Arabidopsis thaliana PH1 – Pleckstrin homology domain-containing protein 1 [Q9ST43]

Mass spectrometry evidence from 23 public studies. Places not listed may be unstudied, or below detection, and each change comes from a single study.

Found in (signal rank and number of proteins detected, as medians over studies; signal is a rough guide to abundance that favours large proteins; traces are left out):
  dry seed — #840 of 2800 (1 study)
  seed — #2300 of 7800 (1 study)
  rosette — #1400 of 2500 (1 study)
  root — #1900 of 4500 (3 studies, 1200 to 2000)
  seedling — #2000 of 5000 (8 studies, middle half 1600 to 2600)
  shoot — #2200 of 4100 (2 studies, 1700 to 2700)
  whole plant — #3000 of 5600 (4 studies, 2400 to 3700)
  leaf — #2500 of 3700 (3 studies, 2000 to 2900)

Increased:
  seeds of Arabidopsis thaliana accession Cvi-0 vs seeds of Arabidopsis thaliana accession Col-0; Cvi-0 vs Col-0, imbibed seeds, monosomal fraction: 1.8× (n=3)
  Arabidopsis thaliana cell suspension cultures; light-grown vs dark-grown: 1.8× (n=4)

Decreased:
  rosettes of three-week-old Arabidopsis thaliana Col-0 plants; 20 mM H2O2 (30 min) vs water control: quantified only in control 30 min (n=5)
  Arabidopsis thaliana plants; carbon starvation vs control with carbon, in atg8 nine-gene mutant: 1.7× (n=4)